Title: PEX16 – Peroxisomal membrane protein PEX16, Homo sapiens

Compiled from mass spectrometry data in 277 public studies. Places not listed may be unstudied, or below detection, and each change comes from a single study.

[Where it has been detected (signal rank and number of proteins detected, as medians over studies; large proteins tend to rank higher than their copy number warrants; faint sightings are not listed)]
induced hepatocytes | #930 of 5900 (1 study)
NUGC-4 cells | #690 of 2300 (1 study)
MDA-MB-435 cells | #890 of 2000 (1 study)
OV231 cells | #2200 of 7200 (1 study)
OCI-AML2 cells | #1400 of 2700 (1 study)
patient-derived tumoroids | #2300 of 6600 (1 study)
sperm | #2000 of 5000 (4 studies, 1500 to 3300)
jejunal enterocytes | #2300 of 6200 (1 study)
NCI-H23 cells | #2200 of 6100 (2 studies, 2100 to 2400)
HMy2.C1R cells | #2600 of 7700 (1 study)
OVSAHO cells | #2200 of 5000 (1 study)
T47D cells | #2400 of 5900 (3 studies, 2200 to 3300)
cultured adipocytes | #2400 of 6000 (1 study)
cultured cancer cells | #3000 of 8300 (1 study)
jejunal enteroids | #2800 of 6700 (1 study)
hepatocytes | #2300 of 4300 (6 studies, 1700 to 2500)
A375 cells | #2700 of 6000 (7 studies, 1100 to 3900)
SW1463 cells | #3300 of 8600 (1 study)
PEO1 cells | #2900 of 6300 (1 study)
MCF7-TR cells | #2100 of 3100 (1 study)
BT-549 cells | #3100 of 7000 (1 study)
MIA PaCa-2 cells | #3300 of 7700 (2 studies, 3200 to 3500)
hepatocyte spheroids | #2300 of 3700 (1 study)
MV4-11 cells | #3200 of 7000 (4 studies, 1100 to 4100)
CD4+ T cells | #3400 of 7700 (2 studies, 1800 to 4900)
Hep3B2.1-7 cells | #3100 of 6600 (1 study)
CD4+ CAR-T cells | #2700 of 5100 (1 study)
pancreatic cancer cells | #3000 of 6300 (1 study)
ABC-1 cells | #2200 of 3300 (1 study)
SK-BR-3 cells | #2900 of 5600 (1 study)
A431 cells | #3500 of 8000 (2 studies, 3300 to 3600)
NCI-H1975 cells | #3500 of 7900 (1 study)
HT-1080 cells | #3600 of 8200 (3 studies, 2400 to 4100)
limbal epithelial stem cells | #2500 of 4100 (1 study)
MUTZ-3 cells | #2600 of 4200 (1 study)
OVCAR-3 cells | #3700 of 8700 (2 studies, 2800 to 4600)
22Rv1 cells | #3300 of 6700 (3 studies, 3300 to 5000)
N/TERT-1 keratinocytes | #3300 of 6900 (1 study)
OE33 cells | #3000 of 5500 (1 study)
jejunal mucosa | #3200 of 6400 (1 study)
SK-OV-3 cells | #2800 of 4800 (1 study)
glioma stem cells | #3400 of 7000 (1 study)
pheochromocytoma cells | #2400 of 3600 (1 study)
SK-MEL-147 cells | #3700 of 8000 (1 study)
MDA-MB-468 cells | #3700 of 8200 (2 studies, 2500 to 4900)
LNCaP cells | #3300 of 6600 (3 studies, 2700 to 4100)
JHOC-5 cells | #3400 of 6900 (2 studies, 3400 to 3500)
Huh7 cells | #3500 of 7100 (6 studies, 1700 to 6800)
SNU-423 cells | #3400 of 6600 (1 study)
AsPC-1 cells | #3400 of 6700 (1 study)
fibroblasts | #2900 of 4700 (3 studies, 2700 to 4900)
AML cells | #3300 of 6000 (1 study)
D283 Med cells | #4100 of 9600 (1 study)
PSN1 cells | #4000 of 8900 (1 study)
THP-1 macrophages | #3200 of 5500 (3 studies, 2500 to 3800)
KM12 cells | #3500 of 6700 (1 study)
T cells | #3000 of 5100 (1 study)
CD8+ CAR-T cells | #3400 of 6400 (1 study)
ERα-CALUX cells | #2900 of 4700 (1 study)
monocyte-derived macrophages | #2800 of 4300 (3 studies, 1200 to 3900)
NBL-S cells | #2700 of 3900 (1 study)
liver sinusoidal endothelial cells | #3600 of 6800 (1 study)
HaCaT cells | #4100 of 9000 (2 studies, 4100 to 4200)
LS1034 cells | #3900 of 7900 (1 study)
EA.hy926 cells | #3900 of 7900 (2 studies, 3600 to 4200)
Huh7 cells (Homo sapiens with MERS coronavirus) | #3600 of 6900 (1 study)
HEK293A cells | #2900 of 4400 (1 study)
SK-MEL-2 cells | #3600 of 6600 (1 study)
SK-N-BE(2) cells | #3800 of 7600 (1 study)
Jurkat cells | #3800 of 7500 (5 studies, 2600 to 5300)
breast tumor | #3600 of 6700 (1 study)
NCI-H2030 cells | #3900 of 7900 (1 study)
liver | #3300 of 5400 (6 studies, 2700 to 3500)
SUM159PT cells | #3300 of 5600 (2 studies, 3200 to 3400)
iPSC-derived cardiomyocytes | #4700 of 11000 (1 study)
hepatic stellate cells | #3600 of 6400 (1 study)
PC-3 cells | #4000 of 7900 (2 studies, 2800 to 5200)
Huh7 cells (Homo sapiens with SARS coronavirus) | #3600 of 6500 (1 study)
skin fibroblasts | #3400 of 5700 (3 studies, 2800 to 3800)
HL-60 cells | #3400 of 5500 (2 studies, 3200 to 3600)
NIH:OVCAR-3 cells | #3200 of 4900 (1 study)
MM.1S cells | #3300 of 5300 (2 studies, 2600 to 4100)
Calu-3 cells | #3900 of 7400 (2 studies, 3500 to 4400)
NCI-H660 cells | #4500 of 9500 (1 study)
Kasumi-1 cells | #3100 of 4500 (1 study)
H441 cells | #4000 of 7600 (1 study)
KM12L4a cells | #3500 of 5600 (1 study)
ES-2 cells | #3200 of 4800 (1 study)
Merkel cell carcinoma xenograft tumor (Homo sapiens with Mus musculus) | #4800 of 11000 (1 study)
Caco-2 cells | #3700 of 6300 (2 studies, 3100 to 4300)
SaOS-2 cells | #3900 of 7000 (1 study)
Ramos cells | #3800 of 6700 (2 studies, 3400 to 4300)
U2OS cells | #3900 of 7000 (6 studies, 2500 to 5400)
MCF-7 cells | #4100 of 7800 (9 studies, middle half 3300 to 4500)
MFM223 and MDA-MB-231 cells | #3900 of 6900 (1 study)
brain | #3500 of 5500 (2 studies, 2800 to 4100)
Panc-1 cells | #4000 of 7200 (4 studies, 3200 to 5900)
peripheral blood mononuclear cells | #3500 of 5500 (2 studies, 3400 to 3600)
LNCaP AI cells | #3900 of 6700 (1 study)
MDA-MB-231-LM2 cells | #3500 of 5600 (1 study)
BT-474 cells | #4100 of 7700 (2 studies, 3300 to 5000)
LS180 cells | #4900 of 11000 (1 study)
liver metastasis | #4000 of 7000 (1 study)
gastric cancer cell lines | #4100 of 7500 (1 study)
A673 cells | #3800 of 6300 (1 study)
MDA-MB-231 cells | #4000 of 7000 (9 studies, middle half 3700 to 4600)
Caco-2 cells (Homo sapiens with Severe acute respiratory syndrome coronavirus 2) | #3800 of 6300 (2 studies, 3500 to 4100)
OV81.2 cells | #4100 of 7200 (1 study)
SW620 cells | #3900 of 6700 (2 studies, 3500 to 4300)
leukemic stem/progenitor cells | #4300 of 7800 (1 study)
A375R cells | #3600 of 5600 (1 study)
skin | #3500 of 5400 (1 study)
Calu-3 cells (Homo sapiens with Severe acute respiratory syndrome coronavirus 2) | #4200 of 7500 (2 studies, 3600 to 4800)
TT cells | #4400 of 8100 (1 study)
liver spheroids | #3700 of 5900 (1 study)
soleus muscle | #3700 of 5800 (1 study)
MCF10A cells | #4100 of 6800 (4 studies, 3200 to 4800)
induced neurons | #4600 of 8700 (2 studies, 4200 to 5100)
HCCLM3 cells | #3800 of 5800 (1 study)
SKM-1 cells | #3900 of 6000 (1 study)
giant cell tumor of bone cells | #4200 of 7000 (1 study)
BLM cells | #4400 of 7700 (1 study)
enteroids | #4000 of 6300 (1 study)
umbilical vein endothelial cells | #4000 of 6500 (1 study)
foreskin fibroblasts | #4700 of 8800 (1 study)
NCI-H292 cells | #3900 of 6000 (1 study)
intestinal organoid monolayers (Homo sapiens with microbial community) | #4000 of 6300 (1 study)
iPSC-derived dopaminergic neurons | #4700 of 8800 (1 study)
HEK293T cells | #4300 of 7200 (5 studies, 3400 to 5700)
K562 cells | #4500 of 7700 (4 studies, 3000 to 5200)
LPS141 cells | #4600 of 8200 (1 study)
HEK293 Flp-In cells | #4700 of 8400 (1 study)
THP-1 cells | #4000 of 6100 (3 studies, 3500 to 4200)
H460 cells | #4100 of 6500 (1 study)
valve interstitial cells | #4500 of 7600 (1 study)
bone marrow mesenchymal stem cells | #4300 of 7100 (1 study)
A549 cells | #4500 of 7700 (10 studies, middle half 3800 to 5100)
pelvis bone marrow | #3800 of 5500 (1 study)
prostate cancer cells | #5100 of 9600 (1 study)
SW480 cells | #4800 of 8500 (3 studies, 3700 to 5700)
HCT116 cells | #4700 of 8300 (5 studies, 3600 to 6500)
A549 cells (Homo sapiens with Influenza A virus) | #4900 of 8800 (2 studies, 4000 to 5800)
HT-29 cells | #5100 of 9400 (2 studies, 4600 to 5600)
pericytes | #4200 of 6500 (1 study)
SW1990 cells | #4400 of 7000 (1 study)
OPM-2 cells | #4800 of 8100 (1 study)
SU.86.86 cells | #4800 of 7900 (1 study)
SH-SY5Y cells | #5000 of 8600 (8 studies, middle half 4200 to 5900)
head and neck squamous cell carcinoma tumor | #5200 of 9200 (1 study)
microglia | #4600 of 7200 (1 study)
1BR3-hTERT cells | #4700 of 7400 (1 study)
synovial membrane | #4600 of 7000 (1 study)
kidney tubular epithelial cells | #5300 of 9200 (1 study)
MelJuSo cells | #4500 of 6700 (1 study)
adrenal gland | #4400 of 6300 (1 study)
RCC4 cells | #4400 of 6300 (1 study)
trophectoderm-like cells | #5200 of 8600 (1 study)
osteoblasts | #4700 of 7100 (1 study)
HAP1 cells | #4900 of 7900 (4 studies, 4500 to 5900)
T-REx-293 cells | #5300 of 8900 (1 study)
BE(2)-C cells | #4800 of 7400 (1 study)
pancreatic islets | #4700 of 6900 (1 study)
pericytes (Homo sapiens with Human immunodeficiency virus 1 with Severe acute respiratory syndrome coronavirus 2) | #4500 of 6500 (1 study)
GSC456 glioblastoma stem cells | #4700 of 7000 (1 study)
mobilized peripheral blood CD34+ cells | #5200 of 8300 (1 study)
K029A cells | #4600 of 6600 (1 study)
WM239A cells | #4800 of 7100 (1 study)
LP-1 cells | #5100 of 8100 (1 study)
KYSE-270 cells | #5200 of 8300 (1 study)
embryonic stem cells | #4900 of 7200 (3 studies, 4800 to 6200)
hippocampal graft (Homo sapiens with Mus musculus) | #5000 of 7600 (1 study)
HepG2 cells | #5300 of 8400 (4 studies, 4800 to 6500)
dermal fibroblasts | #4900 of 7100 (2 studies, 4000 to 5700)
osteosarcoma cells | #4900 of 7100 (1 study)
pancreatic tumor | #5200 of 7600 (1 study)
HEK293 cells | #5200 of 7700 (7 studies, 3800 to 5400)
cholangiocytes | #5200 of 7500 (1 study)
kidney endothelial cells | #5600 of 8500 (1 study)
induced pluripotent stem cells | #5400 of 7800 (5 studies, 1200 to 6200)
medulloblastoma | #5500 of 8200 (1 study)
medulloblastoma tumor | #5600 of 8300 (1 study)
SK-MEL-28 cells | #6500 of 11000 (1 study)
Flp-In T-REx 293 cells | #5700 of 8300 (1 study)
lung | #6200 of 9800 (2 studies, 6000 to 6400)
MAST109 cells | #5900 of 8700 (1 study)
lung endothelial cells | #5900 of 8500 (1 study)
1321N1 cells | #7400 of 11000 (1 study)

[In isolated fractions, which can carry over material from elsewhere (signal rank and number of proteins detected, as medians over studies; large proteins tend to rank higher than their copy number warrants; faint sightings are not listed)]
HEK293T cells, SEC61b-positive ER membrane vesicles | #480 of 1700 (1 study)
glioblastoma cells, mitochondria-associated membranes | #1600 of 7500 (1 study)

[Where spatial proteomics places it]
peroxisome | U2OS cells, Flp-In 293 cells, MRC-5 cells, fibroblasts, HEK293 cells, THP-1 cells, iNeurons

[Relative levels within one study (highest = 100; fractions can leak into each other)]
biliary tract cancer cell lines 100, upper aerodigestive tract cancer cell lines 75, pleura cancer cell lines 73, thyroid cancer cells 65, down to prostate cancer cell lines 35
hepatocytes 100, hepatic stellate cells 27, liver sinusoidal endothelial cells 23, Kupffer cells 20
foreskin fibroblasts 100, embryonic stem cells 42, embryoid bodies 41
G-361 cells 100, A375 cells 96, SK-MEL-1 cells 53, SK-MEL-3 cells 43, down to RPMI-7951 cells 16
TT cells 100, SU.86.86 cells 70, KYSE-270 cells 53, COR-L24 cells 35
Jurkat cells 100, SK-MEL-2 cells 79, NCI-H1975 cells 65, A431 cells 61, down to K562 cells 31
AsPC-1 cells 100, SW1990 cells 48, Panc 10.05 cells 43, MIA PaCa-2 cells 35, down to HPAC cells 11
OVSAHO cells 100, NIH:OVCAR-3 cells 48, ES-2 cells 44, JHOC-5 cells 42, down to KURAMOCHI cells 19
NOMO-1 cells 100, MOLM-16 cells 76, K562 cells 39
fractions of HEK293T cells: REEP5-positive ER membrane vesicles 100, microsomes 24, whole 8
fractions of HEK293T cells: SEC61b-positive ER membrane vesicles 100, microsomes 38, whole 18
fractions of MDA-MB-231 cells: motile vesicles 100, blebbisomes 57, large extracellular vesicles 40, small extracellular vesicles 3

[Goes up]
human A673 Ewing sarcoma cells; 3D culture vs 2D adherent culture, control shGFP cells: 1.3x (n=3)
human stem cell-derived lung alveolar type II epithelial cells; nsp15 K290A EndoU mutant vs wild-type SARS-CoV-2 (72 h): quantified only in K290A 72h (n=3)
human bone marrow-derived mesenchymal stromal cells expanded in culture; adipogenic differentiation (14 days) vs undifferentiated: quantified only in Adipocytes (n=5)
cultured human cells; STM METTL3 inhibitor vs DMSO: 1.3x (n=4)
human neural stem cells differentiated in culture for 14 days vs human neural stem cells in culture; 14 days of differentiation (PBS) vs undifferentiated: 1.6x (n=3)
adipocytes differentiated in culture from stromal vascular fraction cells of human subcutaneous adipose tissue; rosiglitazone vs solvent control: 3.1x (n=7)
human HEK293 wild-type cells; hypoxia (1% O2, 1 week) vs normoxia (21% O2): 1.6x (n=3)
human HMC3 microglial cells; narciclasine (24 h) vs DMSO: 1.8x (n=3)
human HMC3 microglial cells; Torin2 (24 h) vs DMSO: 1.6x (n=3)
human Huh7 hepatoma cells; MERS-CoV infection (24 h) vs mock: 1.4x (n=3)
proliferative early-passage human IMR90 lung fibroblasts; Inflachromene (5 days) vs untreated: 1.5x (n=3)
human hiPSC-derived Ngn2-induced neurons vs human hiPSCs; Ngn2-induced neurons (18 days) vs hiPSCs: 2.2x (n=2)
human H9 embryonic stem cell-derived induced neurons at day 20 of differentiation; ATG12 knockout vs wild type: 1.3x (n=4)
human KOLF2.1J iPSCs differentiated into neurons in culture; day 7 of neuronal differentiation vs undifferentiated iPSCs: 4.1x (n=5)
human KOLF2.1J iPSCs differentiated into neurons in culture; day 14 of neuronal differentiation vs undifferentiated iPSCs: 1.7x (n=5)
human KOLF2.1J iPSCs differentiated into neurons in culture; day 21 of neuronal differentiation vs undifferentiated iPSCs: 2.3x (n=5)
human KOLF2.1J iPSCs differentiated into neurons in culture; day 28 of neuronal differentiation vs undifferentiated iPSCs: 2.3x (n=5)
human Ff-I01 iPSCs differentiated into hepatocyte-like cells in 2D culture; day 7 of differentiation vs day 0 iPSCs: 2.2x (n=3)
human Ff-I01 iPSCs differentiated into hepatocyte-like cells in 2D culture; day 11 of differentiation vs day 0 iPSCs: 2.1x (n=3)
human Ff-I01 iPSCs differentiated into hepatocyte-like cells in 2D culture; day 13 of differentiation vs day 0 iPSCs: 3.9x (n=3)
human Ff-I01 iPSCs differentiated into hepatocyte-like cells in 2D culture; day 17 of differentiation vs day 0 iPSCs: 6.5x (n=2)
human Ff-I01 iPSCs differentiated into hepatocyte-like cells in 2D culture; day 21 of differentiation vs day 0 iPSCs: 5.4x (n=3)
immortalized human KM155C25 skeletal muscle satellite cells; differentiation day 4 (96 h) vs proliferating myoblasts (day -1): 1.3x (n=3)
liver tissue from patients with hepatocellular carcinoma; hepatocellular carcinoma tumor vs adjacent non-tumor tissue: 1.8x (n=124)
fresh-frozen tumour tissue from patients with liver or bile duct cancers; hepatocellular carcinoma vs intrahepatic cholangiocarcinoma on normal liver: 3.4x (n=6)
human LNCaP cells; compound T (48 h) vs DMSO: 1.8x (n=3)
human PaTu-8902 pancreatic cancer cells; 500 nM brequinar (7 days) vs DMSO: 1.3x (n=3)
human PaTu-8902 pancreatic cancer cells; 5 uM brequinar (7 days) vs DMSO: 1.3x (n=3)
human PC-3 prostate cancer cells; long-term zinc treatment vs untreated: 2.2x (n=3)
human RC-K8 lymphoma cell clones; ZNF217 knockout vs wild type: 1.4x (n=4)
human ReNcell neural stem cells differentiated into neurons; day 8 vs day 0 of neuronal induction, 2D culture: 2x (n=2)
human ReNcell neural stem cells differentiated into neurons; day 18 vs day 0 of neuronal induction, 2D culture: 2x (n=2)
human ReNcell neural stem cells differentiated into neurons; day 8 vs day 0 of neuronal induction, 3D culture: 1.4x (n=2)
human ReNcell neural stem cells differentiated into neurons; day 18 vs day 0 of neuronal induction, 3D culture: 1.9x (n=2)
in vitro differentiated human SGBS adipocytes; rosiglitazone vs DMSO (8 days): 1.6x (n=3)
in vitro differentiated human SGBS adipocytes; 10 µM TCBPS vs DMSO (8 days): 1.5x (n=4)
human SH-SY5Y neuroblastoma cells; differentiation for 10 days vs undifferentiated, wild type: 1.7x (n=3)
PMA-differentiated human THP-1 macrophages; MVA infection (12 h) vs mock-infected (12 h): 2x (n=2)
PMA-differentiated human THP-1 macrophages; MVA infection with cytosine arabinoside (12 h) vs mock-infected (12 h): 2x (n=2)
PMA-differentiated human THP-1 macrophages vs human THP-1 cells; PMA-differentiated M0 macrophages vs undifferentiated THP-1 monocytes: 2.6x (n=3)
human U251 glioblastoma cells under continuous temozolomide treatment; temozolomide for 6 days vs untreated: 1.7x (n=5)
human U937 promonocytic cells; DON vs untreated: 1.4x (n=3)

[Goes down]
human 22Rv1 prostate cancer cells vs human RWPE-1 benign prostate epithelial cells; 22Rv1 prostate cancer cells vs benign RWPE-1 cells, both in MEM: 1.5x (n=3)
primary normal human bronchial epithelial cells (NHBE) grown in culture; DZNep vs vehicle, mock-infected: 1.7x (n=6)
cultured human cells (FamC set); Torin vs DMSO: 1.3x (n=4)
hepatic progenitor cells (day 9 of differentiation) derived from human embryonic stem cells; HNF4A DNA-binding domain deletion vs wild type, at day 9: 2.7x (n=4)
hepatic progenitor cells (day 9 of differentiation) derived from human embryonic stem cells; HNF4A SUMO consensus motif mutant (K365R, D367A) vs wild type, at day 9: 1.6x (n=4)
human HT-29 colorectal adenocarcinoma cells; 50 µM mitragynine (24 h) vs DMSO vehicle: 5.4x (n=5)
human K029A melanoma cells; chronic BRAF-inhibitor resistant vs parental, both DMSO-treated: 1.4x (n=3)
human MCF7 breast cancer cells; long-term estrogen-deprived (LTED) vs parental, both serum-starved and unstimulated: 1.5x (n=3)
human MCF7 breast cancer cells; tamoxifen-resistant (TAMR) vs parental, both serum-starved and unstimulated: 1.6x (n=3)
human SK-MEL-2 melanoma cells; CDS2 knockout vs control sgRNA: 1.5x (n=4)

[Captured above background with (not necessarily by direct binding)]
neutravidin pull-downs of clicked probe-labeled proteins from human epithelial cancer cells; x-alk-IAA probe with UV vs without UV: quantified only in x-alk-IAA UV (n=4)
streptavidin-enriched proteins from human SJSA-1 cells photo-crosslinked with clickable probes; probe 2 vs Navtemadlin alone without probe: quantified only in Probe 2 (n=4)
biotin-azide Neutravidin pull-downs of photo-crosslinked probe-labelled proteins from human SJSA-1 cells; PP-2 probe (5 µM) vs null probe (20 µM): quantified only in PP-2 probe (n=4)
anti-Flag pull-downs from human SW620 colorectal cancer cells; SLAP-Flag pull-down vs control pull-down: 5x (n=3)

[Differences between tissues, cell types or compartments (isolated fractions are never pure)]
Homo sapiens A549 cells; late vs early endosomes, infected without amphotericin B: 3.2x lower (n=3)
Homo sapiens CD4+ T cells; membrane/organelle fraction vs cytosol, resting cells: 2.8x higher (n=3)
Homo sapiens; foreskin fibroblasts vs HS980 embryonic stem cells: 2.3x higher (n=3)
human HEK293T cells expressing cleavable epitope-tagged REEP5; microsomes vs cell lysate: 2.7x higher (n=3)
human HEK293T cells expressing cleavable epitope-tagged SEC61b; microsomes vs cell lysate: 2x higher (n=3)
Homo sapiens; hepatic stellate cells vs hepatocytes: 3.6x lower (n=3)
Homo sapiens; KURAMOCHI vs OVSAHO cells: 4.9x lower (n=6)
Homo sapiens; liver sinusoidal endothelial cells vs hepatocytes: 4.2x lower (n=3)
extracellular vesicles from human MDA-MB-231 breast cancer cells; MoVes vs small EVs: 20x higher (n=3)